## TG 15:0_36:1

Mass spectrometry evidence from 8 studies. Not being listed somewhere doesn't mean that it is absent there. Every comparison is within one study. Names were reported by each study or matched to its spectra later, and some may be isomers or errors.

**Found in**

- blood plasma (Homo sapiens) | 3 studies
- blood serum (Homo sapiens) | 1 study
- umbilical cord blood plasma (Homo sapiens) | 1 study
- MCF-7 cells (Homo sapiens) | 1 study
- T-47D cells (Homo sapiens) | 1 study
- A549 cells (Homo sapiens) | 1 study
- bone marrow-derived macrophages (Mus musculus) | 1 study

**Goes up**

- bone marrow-derived macrophages from male C57BL/6J mice; acetylated LDL preload vs untreated: 4.5× (n=4)
- bone marrow-derived macrophages from male C57BL/6J mice; TLR2 ligand (48 h) vs untreated: 2.7× (n=4)
- bone marrow-derived macrophages from male C57BL/6J mice; TLR3 ligand (48 h) vs untreated: 17× (n=4)
- bone marrow-derived macrophages from male C57BL/6J mice; TLR4 ligand (48 h) vs untreated: 38× (n=4); this study has 5 more such comparisons
- bone marrow-derived macrophages differentiated in culture from C57BL/6J mice; TLR3 ligand (24 h) vs untreated: 2.2× (n=4)
- bone marrow-derived macrophages differentiated in culture from C57BL/6J mice; TLR4 ligand (24 h) vs untreated: 2.5× (n=4)
- bone marrow-derived macrophages differentiated in culture from C57BL/6J mice; TLR9 ligand (24 h) vs untreated: 1.6× (n=4)
- bone marrow-derived macrophages differentiated in culture from C57BL/6J mice; TLR2 ligand (48 h) vs untreated: 4.8× (n=4); this study has 4 more such comparisons
- bone marrow-derived macrophages from C57BL/6J mice; TLR2 ligand (48 h) vs untreated, wild type: 6.1× (n=4)
- bone marrow-derived macrophages from C57BL/6J mice; TLR3 ligand (48 h) vs untreated, wild type: 9.6× (n=3)
- bone marrow-derived macrophages from C57BL/6J mice; TLR4 ligand (48 h) vs untreated, wild type: 20× (n=4)
- bone marrow-derived macrophages from C57BL/6J mice; TLR3 ligand (48 h) vs untreated, TRIF knockout: quantified only in TRIFKO TLR3 (n=4)
- bone marrow-derived macrophages from C57BL/6J mice; TLR2 ligand (48 h) vs untreated: 6.3× (n=4)
- bone marrow-derived macrophages from C57BL/6J mice; TLR3 ligand (48 h) vs untreated: 24× (n=4)
- bone marrow-derived macrophages from C57BL/6J mice; TLR4 ligand (48 h) vs untreated: 24× (n=4)
- bone marrow-derived macrophages from C57BL/6J mice; TLR7 ligand (48 h) vs untreated: 30× (n=4); this study has 2 more such comparisons
- bone marrow-derived macrophages from C57BL/6J mice, wild-type; interferon-beta vs untreated: 2.4× (n=4)
- bone marrow-derived macrophages from C57BL/6J mice, wild-type; interferon-gamma vs untreated: 2.5× (n=4)
- bone marrow-derived macrophages from C57BL/6J mice, wild-type; TLR3 ligand vs untreated: 9.5× (n=4)
- bone marrow-derived macrophages from C57BL/6J mice, wild-type; TLR4 ligand vs untreated: 17× (n=4); this study has 4 more such comparisons
- human MCF-7 breast cancer cells; giredestrant (1 nM, 7 days) vs DMSO: 1.7× (n=4)
- human MCF-7 breast cancer cells; palbociclib (200 nM, 7 days) vs DMSO: 1.8× (n=4)
- human MCF-7 breast cancer cells; giredestrant plus palbociclib (7 days) vs DMSO: 3.7× (n=4)

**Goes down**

- human T-47D breast cancer cells; giredestrant plus palbociclib (7 days) vs DMSO: 1.9× (n=4)